== Liver extracellular vesicle proteins in high-fat-diet-induced fatty liver versus control diet in mice ==

Mice were fed either a high-fat diet, which causes fat to build up in the liver (simple steatosis), or a control diet. Extracellular vesicles released by the liver were then isolated and their proteins compared by label-free mass spectrometry. Fatty liver often accompanies insulin resistance, and liver vesicles are one way the organ might signal to the rest of the body.

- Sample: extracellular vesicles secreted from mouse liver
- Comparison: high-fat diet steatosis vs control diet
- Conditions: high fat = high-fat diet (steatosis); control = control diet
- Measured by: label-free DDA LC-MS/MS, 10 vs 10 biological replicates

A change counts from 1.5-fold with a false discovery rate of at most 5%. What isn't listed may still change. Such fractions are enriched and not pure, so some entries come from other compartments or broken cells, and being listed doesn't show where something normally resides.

Of 1438 proteins compared, 11 were higher and 8 lower in “high fat” than in “control”.

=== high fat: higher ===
Iigp1c: 3.9x, 9/9 agree, q=0.04; Entpd5: 3.5x, 10/10 agree, q=0.04; Aldh3a2: 3.4x, 10/10 agree, q=0.04; Hsd17b10: 3.4x, 10/10 agree, q=0.03; Qars1: 3.4x, 9/10 agree, q=0.04; Krt18: 3.4x, 10/10 agree, q=0.04; Plin2: 3.1x, 10/10 agree, q=0.04; Acot13: 3x, 8/9 agree, q=0.03; Krt8: 2.7x, 9/10 agree, q=0.04; Gstk1: 2.1x, 10/10 agree, q=0.03; Tubb2a/Tubb2b: 2x, 10/10 agree, q=0.03.

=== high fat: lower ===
Adsl: 4.4x, 9/10 agree, q=0.04; Anp32a/Anp32c: 3.3x, 9/10 agree, q=0.04; Hint1: 3x, 8/9 agree, q=0.04; Ywhae: 2.8x, 9/10 agree, q=0.04; Hacl1: 2.8x, 10/10 agree, q=0.02; Scly: 2.8x, 10/10 agree, q=0.03; Kars1: 2.4x, 9/10 agree, q=0.04; Mov10: 1.8x, 9/10 agree, q=0.04.

Perilipin-2 (Plin2), a coat protein of intracellular lipid droplets, is higher in vesicles from fatty livers, as are the hepatocyte keratins Krt8 and Krt18 and the mitochondrial enzymes Hsd17b10 and Acot13. Vesicle preparations can carry some non-vesicular cellular material, so changes may partly reflect what co-purifies rather than packaged cargo.